**LOC100801168 – Cyclase in Glycine max**

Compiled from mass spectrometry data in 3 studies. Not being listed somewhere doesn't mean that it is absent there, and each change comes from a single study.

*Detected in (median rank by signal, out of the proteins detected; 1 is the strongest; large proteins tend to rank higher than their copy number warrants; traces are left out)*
leaf — no. 2700 of 7200 (1 study)
alternative protein food — no. 2700 of 4300 (1 study)
root — no. 3800 of 5500 (1 study)